Title: Canis lupus FASTKD5, FAST kinase domains 5

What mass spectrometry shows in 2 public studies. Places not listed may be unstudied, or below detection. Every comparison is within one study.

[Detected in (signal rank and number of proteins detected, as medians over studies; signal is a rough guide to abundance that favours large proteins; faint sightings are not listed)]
endothelial colony-forming cells | rank 3000 of 7200 (1 study)

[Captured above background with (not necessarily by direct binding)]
claudin 10b pull-down vs GFP alone, in anti-GFP pull-downs from MDCK-C7 cells expressing tagged human claudins or GFP: 2.2-fold (n=4)
claudin 12 pull-down vs GFP alone, in anti-GFP pull-downs from MDCK-C7 cells expressing tagged human claudins or GFP: 2.3-fold (n=4)